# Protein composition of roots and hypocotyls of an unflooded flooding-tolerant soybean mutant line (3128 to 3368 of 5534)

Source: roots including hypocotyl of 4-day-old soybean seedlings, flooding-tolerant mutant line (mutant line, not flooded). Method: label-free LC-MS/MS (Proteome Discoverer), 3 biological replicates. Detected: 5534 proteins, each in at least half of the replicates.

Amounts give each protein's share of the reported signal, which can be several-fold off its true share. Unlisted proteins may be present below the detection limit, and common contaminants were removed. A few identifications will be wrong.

Rank	Symbol	Accession	Name	Share (ppm)	Detected in
3128	C6TNQ0	C6TNQ0	Deoxyhypusine hydroxylase	18	3/3
3129	LOC100817821	I1N5C6	Ubiquitin receptor RAD23	18	3/3
3130	LOC100789988	I1L6U0	SEC7 domain-containing protein	18	3/3
3131	LOC100815779	I1KD34	COBRA-like protein	18	3/3
3132	LOC100527022	C6T321	Coatomer subunit zeta	18	3/3
3133	LOC100807370	I1K4M6	C2 domain-containing protein	18	3/3
3134	LOC100305749	C6SWI0	Thioredoxin domain-containing protein	18	3/3
3135	LOC100818493	Q84ZV2	BolA-like protein	18	3/3
3136	C6SYU5	C6SYU5	Ribosomal_L18e/L15P domain-containing protein	18	3/3
3137	LOC100816905	I1MSP4	Plasma membrane ATPase	18	3/3
3138	LOC100820077	I1KKN0	Uncharacterized protein	18	3/3
3139	LOC100795768	I1KQJ1	Mitogen-activated protein kinase	18	3/3
3140	LOC100782992	I1LZ19	Importin subunit alpha	18	3/3
3141	LOC100782977	I1K3F6	(S)-2-hydroxy-acid oxidase	18	3/3
3142	LOC100809530	I1LQ56	NAD(P)H dehydrogenase (quinone)	18	3/3
3143	LOC100779483	I1MTX9	DNA helicase	18	3/3
3144	LOC100799275	I1KPW0	(1->3)-beta-glucan endohydrolase	18	3/3
3145	LOC100794026	K7MMK0	Uncharacterized protein	18	3/3
3146	GLYMA_08G190000	I1KUQ9	Glycylpeptide N-tetradecanoyltransferase	18	3/3
3147	AGO5	A0A1V0PL25	Argonaute 5	18	3/3
3148	LOC100780934	C6TDC0	red chlorophyll catabolite reductase	18	3/3
3149	GLYMA_15G089000	C6T9R1	Lipase_GDSL domain-containing protein	18	3/3
3150	LOC100305465	C6SV65	Histone H2A	18	3/3
3151	LOC100803677	I1LW74	AMP-binding domain-containing protein	18	3/3
3152	LOC100780360	A0A0R0FS66	SLH domain-containing protein	18	3/3
3153	GLYMA_18G092500	I1N0K8	Pyridoxal phosphate homeostasis protein	18	3/3
3154	GLYMA_06G046000	I1K861	Calcium-transporting ATPase	18	3/3
3155	C6TK14	C6TK14	FBPase domain-containing protein	18	3/3
3156	LOC100813542	I1MRJ8	3-hydroxyacyl-CoA dehydrogenase	17	3/3
3157	LOC100783023	I1KMJ8	Importin N-terminal domain-containing protein	17	3/3
3158	GLYMA_16G014100	I1MK76	Pectinesterase	17	3/3
3159	LOC100800050	I1JCB1	Iso_dh domain-containing protein	17	3/3
3160	LOC100814836	I1JP17	t-SNARE coiled-coil homology domain-containing protein	17	3/3
3161	LOC100816731	K7MLF2	AAA domain-containing protein	17	3/3
3162	C6TGW4	C6TGW4	Uncharacterized protein	17	3/3
3163	LOC100785314	I1LY05	Nucleosome assembly protein	17	3/3
3164	LOC100808002	A0A0R0LDW8	Epimerase domain-containing protein	17	3/3
3165	LOC778121	Q0H950	Lethal leaf spot 1-like protein	17	3/3
3166	LOC100813307	I1KFL5	Vacuolar protein sorting-associated protein 26A	17	3/3
3167	GLYMA_02G273400	A0A0R0L1W4	Glycosyltransferase	17	3/3
3168	GLYMA_04G199200	A0A0R4J375	E2 ubiquitin-conjugating enzyme	17	3/3
3169	LOC100793489	I1L2T0	SGL domain-containing protein	17	3/3
3170	GLYMA_20G065900	A0A0R0EJN3	Heat shock 70 kDa protein 17	17	3/3
3171	LOC100780183	I1ML09	TOG domain-containing protein	17	3/3
3172	C6TH90	C6TH90	ATP-dependent (S)-NAD(P)H-hydrate dehydratase	17	3/3
3173	LOC100500078	A0A0R0JQA9	X8 domain-containing protein	17	3/3
3174	nad5	M1FIP8	NADH-ubiquinone oxidoreductase chain 5	17	3/3
3175	LOC100775459	I1JXZ5	Uncharacterized protein	17	3/3
3176	LOC100793263	I1KEW1	isoflavone 7-O-methyltransferase	17	3/3
3177	LOC100500495	C6T1X3	Succinate dehydrogenase assembly factor 2, mitochondrial	17	3/3
3178	LOC100820541	C6TK27	WD_REPEATS_REGION domain-containing protein	17	3/3
3179	LOC100790669	I1MPK1	BAHD acyltransferase DCR	17	3/3
3180	LOC100794270	I1LGU4	MSP domain-containing protein	17	3/3
3181	C6TMI1	C6TMI1	Serine/threonine-protein phosphatase	17	3/3
3182	LOC100306580	C6SZZ6	Thioredoxin domain-containing protein	17	3/3
3183	LOC100802287	I1M8D6	(1->3)-beta-glucan endohydrolase	17	3/3
3184	LOC100787481	A0A0R0IPI1	Ubiquitin carboxyl-terminal hydrolase	17	3/3
3185	LOC100818389	A0A0R0KAK4	(S)-coclaurine N-methyltransferase	17	3/3
3186	LOC100780473	I1KDB2	Nudix hydrolase domain-containing protein	17	3/3
3187	LOC100795017	A0A0R0GC70	Protein-serine/threonine phosphatase	17	3/3
3188	LOC100788964	I1MZJ7	DUF1716 domain-containing protein	17	3/3
3189	LOC100806776	I1JCA6	Uncharacterized protein	17	3/3
3190	ALDH2C8	I1L4H0	Aldedh domain-containing protein	17	3/3
3191	LOC100781426	K7L479	J domain-containing protein	17	3/3
3192	LOC100812847	C6T883	Small ribosomal subunit protein bS1c	17	3/3
3193	LOC100813919	I1MVA1	XendoU domain-containing protein	17	3/3
3194	LOC100809927	I1MHY4	Transmembrane protein	17	3/3
3195	LOC100798151	K7MVR5	Methionine aminopeptidase 2	17	3/3
3196	LOC100800054	I1LF90	Dihydroorotate dehydrogenase (quinone), mitochondrial	17	3/3
3197	LOC100800991	I1LU69	t-SNARE coiled-coil homology domain-containing protein	17	3/3
3198	LOC100775576	K7KAA3	E3 ubiquitin-protein ligase listerin	17	3/3
3199	C6TGR9	C6TGR9	UBX domain-containing protein	17	3/3
3200	LOC100814638	I1LD03	Dolichyl-diphosphooligosaccharide--protein glycosyltransferase subunit 1	17	3/3
3201	GLYMA_05G122000	A0A0R0K0E5	FAD-binding PCMH-type domain-containing protein	17	3/3
3202	LOC100811623	I1JQF4	MPN domain-containing protein	17	3/3
3203	LOC100788161	I1MB15	HECT-type E3 ubiquitin transferase	17	3/3
3204	LOC100783780	K7MKC7	SRP54 domain-containing protein	17	3/3
3205	LOC100305635	C6SVZ6	AAI domain-containing protein	17	3/3
3206	LOC100813695	I1KQX7	Costars domain-containing protein	17	3/3
3207	LOC100802599	I1K1R5	Ribosomal_TL5_C domain-containing protein	17	3/3
3208	LOC100793883	I1N1M0	ATP-dependent 6-phosphofructokinase	17	3/3
3209	LOC100793288	I1MEZ2	mRNA cap-binding protein	17	3/3
3210	LOC100820420	I1KL73	PB1 domain-containing protein	17	3/3
3211	GLYMA_10G071500	I1L9C6	AB hydrolase-1 domain-containing protein	17	3/3
3212	LOC100794352	I1KQB7	Nucleoporin Nup133/Nup155-like N-terminal domain-containing protein	17	3/3
3213	LOC100787350	I1N019	ThiC-associated domain-containing protein	17	3/3
3214	LOC100818593	I1LT34	3-deoxy-manno-octulosonate cytidylyltransferase	17	3/3
3215	LOC100788609	I1JN75	Str_synth domain-containing protein	17	3/3
3216	LOC100803241	A0A0R0LA35	Epimerase domain-containing protein	17	3/3
3217	LOC100801253	I1MT77	Uncharacterized protein	17	3/3
3218	LOC100792682	I1NB44	Methenyltetrahydrofolate cyclohydrolase	17	3/3
3219	LOC100782970	A0A0R0JRI6	Fe2OG dioxygenase domain-containing protein	17	3/3
3220	SEOS	A0A0R0EP22	Sieve element occlusion s	17	3/3
3221	GLYMA_13G145000	I1LZ94	Phenylalanine ammonia-lyase	17	3/3
3222	PDIL-3b	C6KXH6	Protein disulfide isomerase L-3b	17	3/3
3223	LOC100791847	I1M0B2	Vesicle-fusing ATPase	17	3/3
3224	LOC100802084	I1LZN1	Transmembrane 9 superfamily member	17	3/3
3225	LOC100809143	I1N8C9	Ribosomal_TL5_C domain-containing protein	16	3/3
3226	LOC100778962	A0A0R0FC11	Uncharacterized protein	16	3/3
3227	GLYMA_12G078400	A0A0R0HF88	DNA damage-binding protein 1	16	3/3
3228	GLYMA_08G107800	I1KS56	Aspartokinase	16	3/3
3229	LOC100818038	I1NBX9	ATP-dependent Clp protease proteolytic subunit	16	3/3
3230	LOC100779615	I1KMK2	ABC transporter domain-containing protein	16	3/3
3231	GLYMA_04G215400	I1JY44	TLDc domain-containing protein	16	3/3
3232	GLYMA_08G174000	I1KU72	cAMP-regulated phosphoprotein 19-related protein	16	3/3
3233	LOC100793694	I1JDT9	Glucose-6-phosphate 1-dehydrogenase	16	3/3
3234	HGO1	I1LSW3	Homogentisate 1,2-dioxygenase	16	3/3
3235	LOC100815300	I1ML36	(1->3)-beta-glucan endohydrolase	16	3/3
3236	LOC100816430	I1JMH3	Ribose-phosphate diphosphokinase	16	3/3
3237	LOC100799386	Q00M91	Polyadenylate-binding protein	16	3/3
3238	LOC100806610	I1LBD2	Uncharacterized GPI-anchored protein At5g19230-like domain-containing protein	16	3/3
3239	C6TCA2	C6TCA2	RGS1-HXK1-interacting protein 1	16	3/3
3240	LOC100805319	I1KW85	B30.2/SPRY domain-containing protein	16	3/3
3241	LOC100793862	C6TH16	Reticulon-like protein	16	3/3
3242	C6TG28	C6TG28	SH3 domain-containing protein	16	3/3
3243	LOC100800326	K7L075	C2 domain-containing protein	16	3/3
3244	LOC100804915	I1LY84	20 kDa chaperonin, chloroplastic	16	3/3
3245	LOC100792590	I1J940	RPW8 domain-containing protein	16	3/3
3246	GLYMA_15G271200	A0A0R4J5H0	Small ribosomal subunit protein cS22	16	3/3
3247	LOC100784482	I1MKL0	Rhodanese domain-containing protein	16	3/3
3248	LOC100776296	I1MV69	Expansin-like B1	16	3/3
3249	LOC100803327	I1KB15	Ribosom_S30AE_C domain-containing protein	16	3/3
3250	GLYMA_01G164300	A0A0R0LIH0	DHQ_synthase domain-containing protein	16	3/3
3251	LOC100815268	I1M7D8	beta-glucosidase	16	3/3
3252	GLYMA_04G192300	A0A368UI93	1,3-beta-glucan synthase	16	3/3
3253	GLYMA_01G075400	I1J6F0	Tr-type G domain-containing protein	16	3/3
3254	LOC100782507	I1KYS6	WD_REPEATS_REGION domain-containing protein	16	3/3
3255	LOC100792085	C6TD35	PABS domain-containing protein	16	3/3
3256	LOC100790466	I1KGL0	VHS domain-containing protein	16	3/3
3257	LOC100788776	I1JCC5	Conserved oligomeric Golgi complex subunit 8	16	3/3
3258	LOC100778837	K7MVS5	Protein kinase domain-containing protein	16	3/3
3259	LOC100792155	I1N6I1	Hexosyltransferase	16	3/3
3260	LOC100805538	I1JFE9	Serine/threonine-protein phosphatase	16	3/3
3261	LOC100792444	K7MNV4	Maf-like protein	16	3/3
3262	LOC100808137	A0A0R0J7H3	RmlD_sub_bind domain-containing protein	16	3/3
3263	LOC100794944	I1JS58	Chlorophyll a-b binding protein, chloroplastic	16	3/3
3264	LOC100792057	A0A0R0FVK4	Carboxypeptidase	16	3/3
3265	C6TCY9	C6TCY9	Chalcone synthase	16	3/3
3266	LOC100791570	I1JDD2	RRM domain-containing protein	16	3/3
3267	GLYMA_05G157800	A0A368UI56	Mitochondrial dicarboxylate/tricarboxylate transporter DTC	16	3/3
3268	LOC100779324	I1JI78	PH domain-containing protein	16	3/3
3269	LOC100775179	I1KNV8	Methyltransferase PMT26	16	3/3
3270	LOC100816670	I1KAV2	ACB domain-containing protein	16	3/3
3271	LOC100797963	I1LIG9	CDP-diacylglycerol--inositol 3-phosphatidyltransferase	16	3/3
3272	LOC100796840	A0A0R0FK88	Protein YIPF	16	3/3
3273	LOC100792044	I1MCX3	M20_dimer domain-containing protein	16	3/3
3274	C6TKY7	C6TKY7	Str_synth domain-containing protein	16	3/3
3275	LOC100812325	I1LBY6	UBX domain-containing protein	16	3/3
3276	LOC100810956	I1K911	t-SNARE coiled-coil homology domain-containing protein	16	3/3
3277	LOC100783972	I1MVS9	DAO domain-containing protein	16	3/3
3278	C6TF34	C6TF34	Inorganic diphosphatase	16	3/3
3279	LOC100807800	K7LAM2	Ubiquinone biosynthesis monooxygenase COQ6, mitochondrial	16	3/3
3280	LOC100804496	I1JR88	AB hydrolase-1 domain-containing protein	16	3/3
3281	GLYMA_09G031800	I1L0M6	Small ribosomal subunit protein bS1c	16	3/3
3282	LOC100814149	I1JSP6	Coatomer subunit gamma	16	3/3
3283	ALDH11A2	I1MT35	Aldedh domain-containing protein	16	3/3
3284	LOC100788478	I1LP75	AAA domain-containing protein	16	3/3
3285	LOC100811224	I1J8X9	NAD(P)H dehydrogenase (quinone)	16	3/3
3286	G0WJI4	G0WJI4	Aspartate-semialdehyde dehydrogenase	15	3/3
3287	LOC100808859	I1KSZ0	SAM_MT_RSMB_NOP domain-containing protein	15	3/3
3288	LOC100814759	C6TLG5	PlsC domain-containing protein	15	3/3
3289	GLYMA_15G270900	A0A0R0G789	Beta-glucosidase	15	3/3
3290	LOC100818815	C6TER9	Mitochondrial glycoprotein	15	3/3
3291	LOC100811326	I1LZ93	Isocitrate dehydrogenase	15	3/3
3292	LOC100819200	I1KSN3	YTH domain-containing protein	15	3/3
3293	GLYMA_08G093400	I1KRQ8	Geranylgeranyl pyrophosphate synthase	15	3/3
3294	LOC100817448	I1L1E2	K Homology domain-containing protein	15	3/3
3295	LOC100786016	I1K995	La protein 1	15	3/3
3296	LOC100527836	C6T5K5	Prefoldin subunit 3	15	3/3
3297	LOC100777616	K7KWK9	Nuclear pore complex protein NUP205	15	3/3
3298	LOC100787207	I1N8L6	Non-reducing end alpha-L-arabinofuranosidase	15	3/3
3299	LOC100799701	I1JQQ6	J domain-containing protein	15	3/3
3300	C6SZ92	C6SZ92	Small ribosomal subunit protein uS8c	15	3/3
3301	LOC100788421	K7MS29	PPDK_N domain-containing protein	15	3/3
3302	LOC100778442	I1JIM7	Ubiquitinyl hydrolase 1	15	3/3
3303	GLYMA_04G000400	A0A368UI76	Alpha-1,3-mannosyl-glycoprotein 2-beta-N-acetylglucosaminyltransferase	15	3/3
3304	LOC100499717	C6SVT2	Profilin	15	3/3
3305	LOC100801792	A0A0R0L9T9	40S ribosomal protein S4	15	3/3
3306	LOC100779915	I1JZD4	RRM domain-containing protein	15	3/3
3307	GLYMA_12G017800	A0A0R0GZZ6	zf-CHCC domain-containing protein	15	3/3
3308	LOC100305997	C6SXI3	Ribosomal protein L35A	15	2/3
3309	GLYMA_18G130500	I1N1B9	E1_dh domain-containing protein	15	3/3
3310	C6T2S4	C6T2S4	small monomeric GTPase	15	3/3
3311	LOC100813339	I1KUP2	MORF/ORRM1/DAG-like MORF domain-containing protein	15	3/3
3312	LOC100777503	A0A0R0GA40	Rhamnogalacturonase A/B/Epimerase-like pectate lyase domain-containing protein	15	3/3
3313	LOC100500684	C6T2H2	40S ribosomal protein S7	15	3/3
3314	LOC100804321	I1JLR1	BAHD acyltransferase DCR	15	3/3
3315	LOC100818441	I1K9N4	Glucose-6-phosphate isomerase	15	3/3
3316	C6SY48	C6SY48	Glutathione peroxidase	15	3/3
3317	LOC100809969	I1L1W0	J domain-containing protein	15	3/3
3318	GLYMA_14G055200	I1M7P3	Ataxin-2 C-terminal domain-containing protein	15	3/3
3319	C6TN15	C6TN15	Uncharacterized protein	15	3/3
3320	LOC100814640	I1LDH2	Eukaryotic translation initiation factor 5B	15	3/3
3321	LOC100782211	I1N2K4	MalT-like TPR region domain-containing protein	15	3/3
3322	LOC100804036	I1M4L7	Beta-galactosidase	15	3/3
3323	LOC100802965	I1KAJ9	Uncharacterized protein	15	3/3
3324	C6SWK4	C6SWK4	HR-like lesion-inducer	15	3/3
3325	LOC100795053	I1J9V8	Protein transport protein sec16	15	3/3
3326	LOC100817666	I1JL98	Uncharacterized protein	15	3/3
3327	LOC100807402	I1KB25	NAC-A/B domain-containing protein	15	3/3
3328	LOC100789403	I1KL35	DUF7798 domain-containing protein	15	3/3
3329	LOC100810468	I1MCD0	3-isopropylmalate dehydrogenase	15	3/3
3330	LOC100809016	I1K9W3	Phospho-2-dehydro-3-deoxyheptonate aldolase	15	3/3
3331	LOC100808340	I1JA20	MINDY_DUB domain-containing protein	15	3/3
3332	LOC100802842	I1KUJ7	GOST seven transmembrane domain-containing protein	15	3/3
3333	LOC100817309	I1JQX4	Pectate_lyase_3 domain-containing protein	15	3/3
3334	LOC100819562	I1KVT3	YGGT family protein	15	3/3
3335	GLYMA_05G223400	I1K629	Anthocyanin 3'-O-methyltransferase	15	3/3
3336	C6SZ01	C6SZ01	Uncharacterized protein	15	3/3
3337	LOC100798273	I1MS73	AP-2 complex subunit alpha	15	3/3
3338	LOC100796211	I1LVI0	Protein kinase domain-containing protein	15	3/3
3339	LOC100806083	K7MR44	Serine/threonine-protein phosphatase 5	15	3/3
3340	LOC100809080	K7LC03	Glucose-6-phosphate 1-epimerase	15	3/3
3341	LOC100810465	C6TLG3	AB hydrolase-1 domain-containing protein	15	3/3
3342	LOC100793265	I1LWR1	MFS domain-containing protein	15	3/3
3343	LOC100786533	I1K9A0	Eukaryotic translation initiation factor 3 subunit L	15	3/3
3344	GSTT1	K7KS35	Theta class glutathione S-transferase	15	3/3
3345	GLYMA_U033300	I1LK85	E3 UFM1-protein ligase 1 homolog	15	3/3
3346	C6T224	C6T224	COP9 signalosome complex subunit 8	15	3/3
3347	C6TM42	C6TM42	LigB domain-containing protein	15	3/3
3348	LOC100795809	I1JDD7	Cellulose synthase	15	3/3
3349	LOC100784412	I1K5F2	Tr-type G domain-containing protein	15	3/3
3350	LOC100792804	I1MRN6	Importin subunit alpha	15	3/3
3351	LOC100814999	K7K890	Phosphoinositide phosphatase SAC9	15	3/3
3352	CYP14	C6TJK9	Peptidyl-prolyl cis-trans isomerase	14	3/3
3353	LOC100790431	K7KN24	Adenine phosphoribosyltransferase	14	3/3
3354	GLYMA_11G163000	I1LLT9	Small ribosomal subunit protein mS29	14	3/3
3355	GLYMA_18G041900	A0A0R0EVX5	Nicastrin	14	3/3
3356	C6TAU1	C6TAU1	RRM domain-containing protein	14	3/3
3357	GLYMA_13G169500	I1M017	Peptidylprolyl isomerase	14	3/3
3358	LOC100807300	I1JGG6	Expp1 protein	14	3/3
3359	C6T7E3	C6T7E3	Ribosom_S30AE_C domain-containing protein	14	3/3
3360	LOC100792974	I1L2S8	Uncharacterized protein	14	3/3
3361	LOC100811080	I1JN04	Cytochrome P450 98A2	14	3/3
3362	LOC100818575	I1NAW5	FAS1 domain-containing protein	14	3/3
3363	C6THI8	C6THI8	EF-hand domain-containing protein	14	3/3
3364	LOC100791677	I1LZ51	diaminopimelate decarboxylase	14	3/3
3365	LOC100815413	I1K2B5	Subtilisin-like protease	14	3/3
3366	LOC100818121	C6T8K0	LEA_2 domain-containing protein	14	3/3
3367	LOC100784647	K7K223	Pentacotripeptide-repeat region of PRORP domain-containing protein	14	3/3
3368	LOC100786678	I1NIH9	Ubiquitin carboxyl-terminal hydrolase	14	3/3